== Protein composition of purified bovine heart mitochondria [1-231 of 3465] ==

Mitochondria were isolated from cow (Bos taurus) heart and purified on a sucrose gradient. They were then treated with the lysine-reactive cross-linker DSSO, digested with trypsin, and the peptides fractionated by strong cation exchange before standard bottom-up analysis. The sample was prepared for a study of the 2-oxoglutarate dehydrogenase complex, a TCA-cycle enzyme that the authors argue includes the small protein MRPS36 as an adaptor linking its E3 subunit to the E2 core.

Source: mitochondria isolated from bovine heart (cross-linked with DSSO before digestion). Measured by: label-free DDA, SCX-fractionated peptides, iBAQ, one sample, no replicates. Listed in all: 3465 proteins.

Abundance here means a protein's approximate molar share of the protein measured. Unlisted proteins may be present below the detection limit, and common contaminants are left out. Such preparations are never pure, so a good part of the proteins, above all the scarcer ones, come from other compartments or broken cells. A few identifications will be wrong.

1. UQCRB, Cytochrome b-c1 complex subunit 7 [2.9%]
2. ATP5F1B, ATP synthase F(1) complex catalytic subunit beta, mitochondrial [2.6%]
3. ATP5F1A, ATP synthase F(1) complex subunit alpha, mitochondrial [2.5%]
4. MT-CO2, Cytochrome c oxidase subunit 2 [2.1%]
5. MDH2, Malate dehydrogenase, mitochondrial [1.8%]
6. SLC25A4, ADP/ATP translocase 1 [1.6%]
7. COX6C, Cytochrome c oxidase subunit 6C [1.5%]
8. ATP5PD, ATP synthase peripheral stalk subunit d, mitochondrial [1.5%]
9. NDUFA4, Cytochrome c oxidase subunit NDUFA4 [1.5%]
10. ATP5ME, ATP synthase F(0) complex subunit e, mitochondrial [1.3%]
11. ATP5MF, ATP synthase F(0) complex subunit f, mitochondrial [1.3%]
12. ATP5F1D, ATP synthase F(1) complex subunit delta, mitochondrial [1.3%]
13. IDH2, Isocitrate dehydrogenase [NADP], mitochondrial [1.2%]
14. ATP5PO, ATP synthase peripheral stalk subunit OSCP, mitochondrial [1.2%]
15. COX6B1, Cytochrome c oxidase subunit 6B1 [1.1%]
16. NDUFA7, NADH dehydrogenase [ubiquinone] 1 alpha subcomplex subunit 7 [1%]
17. COX4I1, Cytochrome c oxidase subunit 4 isoform 1, mitochondrial [0.98%]
18. NDUFA13, NADH dehydrogenase [ubiquinone] 1 alpha subcomplex subunit 13 [0.96%]
19. UQCRC2, Cytochrome b-c1 complex subunit 2, mitochondrial [0.9%]
20. NDUFA5, NADH dehydrogenase [ubiquinone] 1 alpha subcomplex subunit 5 [0.9%]
21. NDUFS1, NADH-ubiquinone oxidoreductase 75 kDa subunit, mitochondrial [0.86%]
22. ATP5F1C, ATP synthase F(1) complex subunit gamma, mitochondrial [0.82%]
23. ATP5PB, ATP synthase peripheral stalk subunit b, mitochondrial [0.81%]
24. BDH1, D-beta-hydroxybutyrate dehydrogenase, mitochondrial [0.79%]
25. MT-ND3, NADH-ubiquinone oxidoreductase chain 3 [0.79%]
26. COX5A, Cytochrome c oxidase subunit 5A, mitochondrial [0.74%]
27. NDUFV2, NADH dehydrogenase [ubiquinone] flavoprotein 2, mitochondrial [0.73%]
28. UQCRC1, Cytochrome b-c1 complex subunit 1, mitochondrial [0.72%]
29. NNT, NAD(P) transhydrogenase, mitochondrial [0.72%]
30. ACO2, Aconitate hydratase, mitochondrial [0.68%]
31. NDUFA2, NADH dehydrogenase [ubiquinone] 1 alpha subcomplex subunit 2 [0.68%]
32. PDHA1, Pyruvate dehydrogenase E1 component subunit alpha, somatic form, mitochondrial [0.67%]
33. NDUFA10, NADH dehydrogenase [ubiquinone] 1 alpha subcomplex subunit 10, mitochondrial [0.67%]
34. AIFM1, Apoptosis inducing factor mitochondria associated 1 [0.66%]
35. NDUFB4, NADH dehydrogenase [ubiquinone] 1 beta subcomplex subunit 4 [0.64%]
36. SLC25A3, Solute carrier family 25 member 3 [0.64%]
37. COX6A2, Cytochrome c oxidase subunit 6A2, mitochondrial [0.64%]
38. PDHB, Pyruvate dehydrogenase E1 component subunit beta, mitochondrial [0.63%]
39. VDAC1, Non-selective voltage-gated ion channel VDAC1 [0.63%]
40. NDUFS7, NADH dehydrogenase [ubiquinone] iron-sulfur protein 7, mitochondrial [0.63%]
41. NDUFS5, NADH dehydrogenase [ubiquinone] iron-sulfur protein 5 [0.61%]
42. COX5B, Cytochrome c oxidase subunit 5B, mitochondrial [0.61%]
43. ATP5F1E, ATP synthase F(1) complex subunit epsilon, mitochondrial [0.61%]
44. SDHB, Succinate dehydrogenase [ubiquinone] iron-sulfur subunit, mitochondrial [0.61%]
45. SDHA, Succinate dehydrogenase [ubiquinone] flavoprotein subunit, mitochondrial [0.6%]
46. GOT2, Aspartate aminotransferase, mitochondrial [0.59%]
47. CS, Citrate synthase, mitochondrial [0.58%]
48. HADHA, HADHA protein [0.56%]
49. NDUFB9, NADH dehydrogenase [ubiquinone] 1 beta subcomplex subunit 9 [0.56%]
50. ALB, Albumin [0.55%]
51. VDAC2, Non-selective voltage-gated ion channel VDAC2 [0.55%]
52. NDUFB10, NADH dehydrogenase [ubiquinone] 1 beta subcomplex subunit 10 [0.54%]
53. UQCRFS1, Cytochrome b-c1 complex subunit Rieske, mitochondrial [0.54%]
54. NDUFA8, NADH dehydrogenase [ubiquinone] 1 alpha subcomplex subunit 8 [0.53%]
55. NDUFA6, NADH dehydrogenase [ubiquinone] 1 alpha subcomplex subunit 6 [0.53%]
56. OXCT1, Succinyl-CoA:3-ketoacid-coenzyme A transferase [0.52%]
57. NDUFV1, NADH dehydrogenase [ubiquinone] flavoprotein 1, mitochondrial [0.51%]
58. HADHB, Trifunctional enzyme subunit beta, mitochondrial [0.51%]
59. DLST, Dihydrolipoyllysine-residue succinyltransferase component of 2-oxoglutarate dehydrogenase complex, mitochondrial [0.51%]
60. CYC1, Cytochrome c1, heme protein, mitochondrial [0.5%]
61. NDUFB3, NADH dehydrogenase [ubiquinone] 1 beta subcomplex subunit 3 [0.5%]
62. PLN, Phospholamban [0.5%]
63. NDUFS4, NADH dehydrogenase [ubiquinone] iron-sulfur protein 4, mitochondrial [0.49%]
64. UQCRQ, Cytochrome b-c1 complex subunit 8 [0.48%]
65. CHCHD3, MICOS complex subunit MIC19 [0.43%]
66. PRDX3, Thioredoxin-dependent peroxide reductase, mitochondrial [0.43%]
67. ACAA2, 3-ketoacyl-CoA thiolase, mitochondrial [0.43%]
68. NDUFS2, NADH dehydrogenase [ubiquinone] iron-sulfur protein 2, mitochondrial [0.42%]
69. TNNI3, Troponin I, cardiac muscle [0.41%]
70. ATP5MG, ATP synthase F(0) complex subunit g, mitochondrial [0.41%]
71. NDUFA9, NADH dehydrogenase [ubiquinone] 1 alpha subcomplex subunit 9, mitochondrial [0.41%]
72. ECHS1, Enoyl-CoA hydratase, mitochondrial [0.4%]
73. MYL2, Myosin regulatory light chain 2, ventricular/cardiac muscle isoform [0.4%]
74. NDUFS3, NADH dehydrogenase [ubiquinone] iron-sulfur protein 3, mitochondrial [0.4%]
75. NDUFB7, NADH dehydrogenase [ubiquinone] 1 beta subcomplex subunit 7 [0.39%]
76. ACADVL, Very long-chain specific acyl-CoA dehydrogenase, mitochondrial [0.39%]
77. UQCR10, Cytochrome b-c1 complex subunit 9 [0.39%]
78. PHB1, Prohibitin 1 [0.38%]
79. DLAT, Dihydrolipoyllysine-residue acetyltransferase component of pyruvate dehydrogenase complex [0.38%]
80. DLD, Dihydrolipoyl dehydrogenase, mitochondrial [0.38%]
81. IMMT, MICOS complex subunit MIC60 [0.37%]
82. SOD2, Superoxide dismutase [Mn], mitochondrial [0.36%]
83. NDUFS8, NADH dehydrogenase [ubiquinone] iron-sulfur protein 8, mitochondrial [0.36%]
84. NDUFB5, NADH dehydrogenase [ubiquinone] 1 beta subcomplex subunit 5, mitochondrial [0.35%]
85. NDUFS6, NADH dehydrogenase [ubiquinone] iron-sulfur protein 6, mitochondrial [0.35%]
86. NDUFB6, NADH dehydrogenase [ubiquinone] 1 beta subcomplex subunit 6 [0.35%]
87. HSPD1, 60 kDa heat shock protein, mitochondrial [0.34%]
88. UQCRH, Cytochrome b-c1 complex subunit 6, mitochondrial [0.33%]
89. SLC25A11, Mitochondrial 2-oxoglutarate/malate carrier protein [0.32%]
90. MT-ND1, NADH-ubiquinone oxidoreductase chain 1 [0.32%]
91. HSPE1, 10 kDa heat shock protein, mitochondrial [0.32%]
92. NDUFA11, NADH dehydrogenase [ubiquinone] 1 alpha subcomplex subunit 11 [0.32%]
93. HSPA9, Stress-70 protein, mitochondrial [0.32%]
94. FH, Fumarate hydratase [0.31%]
95. SUCLG1, Succinate--CoA ligase [ADP/GDP-forming] subunit alpha, mitochondrial [0.3%]
96. H2AZ2/H2AZ1, Histone H2A.V [0.3%]
97. MICOS10, MICOS complex subunit MIC10 [0.29%]
98. NDUFB8, NADH dehydrogenase [ubiquinone] 1 beta subcomplex subunit 8, mitochondrial [0.28%]
99. ACAT1, Acetyl-CoA acetyltransferase, mitochondrial [0.28%]
100. NDUFB11, NADH dehydrogenase [ubiquinone] 1 beta subcomplex subunit 11, mitochondrial [0.27%]
101. MT-CO3, Cytochrome c oxidase subunit 3 [0.27%]
102. OGDH, 2-oxoglutarate dehydrogenase, mitochondrial [0.27%]
103. HADH, Hydroxyacyl-CoA dehydrogenase [0.27%]
104. ETFB, Electron transfer flavoprotein subunit beta [0.27%]
105. CKMT2, Creatine kinase S-type, mitochondrial [0.25%]
106. PHB2, Prohibitin-2 [0.25%]
107. NDUFA12, NADH dehydrogenase [ubiquinone] 1 alpha subcomplex subunit 12 [0.24%]
108. CRYAB, Alpha-crystallin B chain [0.24%]
109. SUCLG2, Succinate--CoA ligase [GDP-forming] subunit beta, mitochondrial [0.23%]
110. TUFM, Elongation factor Tu, mitochondrial [0.23%]
111. NDUFC2, NADH dehydrogenase [ubiquinone] 1 subunit C2 [0.22%]
112. MT-ATP8, ATP synthase F(0) complex subunit 8 [0.22%]
113. COX7A1, Cytochrome c oxidase subunit 7A1, mitochondrial [0.22%]
114. MT-ND2, NADH-ubiquinone oxidoreductase chain 2 [0.22%]
115. ATP2A2, Calcium-transporting ATPase [0.21%]
116. NDUFB1, NADH dehydrogenase (Ubiquinone) 1 beta subcomplex, 1, 7kDa [0.21%]
117. ES1, Es1 protein [0.21%]
118. BNIP3, BCL2/adenovirus E1B 19 kDa protein-interacting protein 3 [0.2%]
119. ETFA, Electron transfer flavoprotein subunit alpha, mitochondrial [0.2%]
120. SLC25A12, SLC25A12 protein [0.2%]
121. ACSL1, Acyl-CoA synthetase long-chain family member 1 [0.2%]
122. CYCS, Cytochrome c [0.2%]
123. TNNC1, Troponin C, slow skeletal and cardiac muscles [0.19%]
124. FAM162A, Protein FAM162A [0.19%]
125. H2AJ/H2AC20, Histone H2A.J [0.19%]
126. TPM1, Tropomyosin alpha-1 chain [0.18%]
127. IDH3A, Isocitrate dehydrogenase [NAD] subunit alpha, mitochondrial [0.18%]
128. SUCLA2, Succinate--CoA ligase [ADP-forming] subunit beta, mitochondrial [0.18%]
129. PDHX, Pyruvate dehydrogenase protein X component [0.18%]
130. ACSS1, Acetyl-coenzyme A synthetase [0.18%]
131. C1QBP, Complement component 1 Q subcomponent-binding protein, mitochondrial [0.18%]
132. ETFDH, Electron transfer flavoprotein-ubiquinone oxidoreductase, mitochondrial [0.18%]
133. KGD4, Alpha-ketoglutarate dehydrogenase component 4 [0.18%]
134. NDUFAB1, Acyl carrier protein, mitochondrial [0.17%]
135. HBB, Hemoglobin subunit beta [0.17%]
136. ALDH2, Aldehyde dehydrogenase, mitochondrial [0.17%]
137. ATP5PF, ATP synthase peripheral stalk subunit F6, mitochondrial [0.17%]
138. HSD17B10, 3-hydroxyacyl-CoA dehydrogenase type-2 [0.17%]
139. NDUFA3, NADH dehydrogenase [ubiquinone] 1 alpha subcomplex subunit 3 [0.16%]
140. MICOS13, MICOS complex subunit MIC13 [0.16%]
141. AK2, Adenylate kinase 2, mitochondrial [0.16%]
142. ALDH6A1, Methylmalonate-semialdehyde/malonate-semialdehyde dehydrogenase [acylating], mitochondrial [0.16%]
143. VIM, Vimentin [0.16%]
144. MYH7, Myosin-7 [0.16%]
145. ACADM, Medium-chain specific acyl-CoA dehydrogenase, mitochondrial [0.15%]
146. COX7C, Cytochrome c oxidase subunit 7C, mitochondrial [0.15%]
147. DES, Desmin [0.15%]
148. ACADS, Short-chain specific acyl-CoA dehydrogenase, mitochondrial [0.15%]
149. NIPSNAP2, Glioblastoma amplified sequence [0.15%]
150. HIBADH, 3-hydroxyisobutyrate dehydrogenase, mitochondrial [0.14%]
151. COQ9, Ubiquinone biosynthesis protein COQ9, mitochondrial [0.13%]
152. TNNT2, Troponin T, cardiac muscle [0.13%]
153. SAMM50, Sorting and assembly machinery component 50 homolog [0.13%]
154. IDH3B, Isocitrate dehydrogenase [NAD] subunit beta, mitochondrial [0.13%]
155. MT-ND5, NADH-ubiquinone oxidoreductase chain 5 [0.13%]
156. HSPB1, Heat shock protein beta-1 [0.13%]
157. COX7A2L, Cytochrome c oxidase subunit 7A2-like, mitochondrial [0.12%]
158. VDAC3, Non-selective voltage-gated ion channel VDAC3 [0.12%]
159. ACADSB, Short/branched chain specific acyl-CoA dehydrogenase, mitochondrial [0.12%]
160. DNASE1, Deoxyribonuclease-1 [0.12%]
161. MPC2, Mitochondrial pyruvate carrier [0.12%]
162. CKM, Creatine kinase M-type [0.12%]
163. GHITM, Growth hormone inducible transmembrane protein [0.12%]
164. HBA, Hemoglobin subunit alpha [0.12%]
165. IVD, Isovaleryl-CoA dehydrogenase, mitochondrial [0.12%]
166. HK1, Hexokinase-1 [0.11%]
167. CPT2, Carnitine O-palmitoyltransferase 2, mitochondrial [0.11%]
168. AK3, GTP:AMP phosphotransferase AK3, mitochondrial [0.11%]
169. ALDH7A1, Alpha-aminoadipic semialdehyde dehydrogenase [0.11%]
170. COX7B, Cytochrome c oxidase subunit 7B, mitochondrial [0.11%]
171. CPT1B, Carnitine O-palmitoyltransferase 1, muscle isoform [0.11%]
172. CISD1, CDGSH iron-sulfur domain-containing protein 1 [0.1%]
173. CAVIN1, Caveolae associated protein 1 [0.098%]
174. ISOC2, Isochorismatase domain-containing protein 2 [0.093%]
175. ECI2, Enoyl-CoA delta isomerase 2 [0.092%]
176. DBT, Lipoamide acyltransferase component of branched-chain alpha-keto acid dehydrogenase complex, mitochondrial [0.091%]
177. CYB5R3, NADH-cytochrome b5 reductase 3 [0.09%]
178. COA3, Cytochrome c oxidase assembly factor 3 homolog, mitochondrial [0.089%]
179. HSD17B8, Hydroxysteroid 17-beta dehydrogenase 8 [0.083%]
180. GLRX5, GLRX5 protein [0.081%]
181. SLC25A20, Solute carrier family 25 (Carnitine/acylcarnitine translocase), member 20 [0.08%]
182. RPS27A/UBB/UBC, Ubiquitin-ribosomal protein eS31 fusion protein [0.08%]
183. COQ8A, Atypical kinase COQ8A, mitochondrial [0.079%]
184. ATP1B1, Sodium/potassium-transporting ATPase subunit beta [0.079%]
185. RAP1A, Ras-related protein Rap-1A [0.078%]
186. TUBA1D/TUBA1C, Tubulin alpha-1D chain [0.078%]
187. AFG3L2, Mitochondrial inner membrane m-AAA protease component AFG3L2 [0.078%]
188. MTCH1, Mitochondrial carrier 1 [0.077%]
189. TMEM126A, Transmembrane protein 126A [0.077%]
190. IDH3G, Isocitrate dehydrogenase [NAD] subunit gamma, mitochondrial [0.077%]
191. PTP, Lithostathine [0.077%]
192. SDR39U1, Epimerase family protein SDR39U1 [0.077%]
193. DECR1, 2,4-dienoyl-CoA reductase 1 [0.076%]
194. CAV1, Caveolin-1 [0.075%]
195. MYBPC3, Myosin binding protein C, cardiac [0.074%]
196. ACTN2, Alpha-actinin-2 [0.074%]
197. Ociad1, OCIA domain-containing protein 1 [0.072%]
198. APOL, MICOS complex subunit MIC27 [0.069%]
199. LOC112445732, Histone H4 [0.068%]
200. CASQ2, Calsequestrin [0.067%]
201. APOH, Beta-2-glycoprotein 1 [0.066%]
202. PCCB, Propionyl-CoA carboxylase beta chain, mitochondrial [0.066%]
203. LETM1, Mitochondrial proton/calcium exchanger protein [0.063%]
204. CRAT, Carnitine O-acetyltransferase [0.061%]
205. CAV3, Caveolin-3 [0.061%]
206. ROMO1, Reactive oxygen species modulator 1 [0.061%]
207. GCSH, Glycine cleavage system H protein, mitochondrial [0.06%]
208. TUBB4B, Tubulin beta-4B chain [0.06%]
209. ATP1A1, Sodium/potassium-transporting ATPase subunit alpha-1 [0.06%]
210. GLUD1, Glutamate dehydrogenase 1, mitochondrial [0.059%]
211. BCKDHB, 2-oxoisovalerate dehydrogenase subunit beta, mitochondrial [0.059%]
212. CHCHD10, CHCHD10 protein [0.059%]
213. SDHC, Succinate dehydrogenase cytochrome b560 subunit, mitochondrial [0.058%]
214. TPM2, Tropomyosin beta chain [0.058%]
215. SMIM26, Small integral membrane protein 26 [0.057%]
216. EHD1, EH domain-containing protein 1 [0.057%]
217. GNB1, Guanine nucleotide-binding protein G(I)/G(S)/G(T) subunit beta-1 [0.057%]
218. NDUFB2, NADH dehydrogenase [ubiquinone] 1 beta subcomplex subunit 2, mitochondrial [0.057%]
219. TOMM40, Mitochondrial import receptor subunit TOM40 homolog [0.056%]
220. ALDH4A1, Delta-1-pyrroline-5-carboxylate dehydrogenase, mitochondrial [0.056%]
221. TXN, Thioredoxin [0.055%]
222. H3-3A/H3-5, Histone H3.3 [0.055%]
223. SRL, Dynamin-type G domain-containing protein [0.054%]
224. ECI1, 3,2-trans-enoyl-CoA isomerase, mitochondrial [0.054%]
225. APOO, MICOS complex subunit MIC26 [0.054%]
226. MB, Myoglobin [0.054%]
227. FUNDC2, FUN14 domain-containing protein 2 [0.052%]
228. GAPDH, Glyceraldehyde-3-phosphate dehydrogenase [0.052%]
229. HSDL2, Hydroxysteroid dehydrogenase-like protein 2 [0.052%]
230. AQP1, Aquaporin-1 [0.052%]
231. SERPINI2, SERPINI2 protein [0.051%]

The most abundant proteins are subunits of the respiratory chain (complexes I, III and IV) and of ATP synthase, together with the ADP/ATP and phosphate carriers and TCA-cycle enzymes such as malate dehydrogenase, aconitase, citrate synthase and succinate dehydrogenase. Low levels of sarcomeric proteins such as tropomyosin and myomesin reflect some carry-over of heart myofibrils into the preparation. Because the sample was cross-linked, peptides joined by the cross-linker escape a standard search, which may lower the apparent levels of some proteins.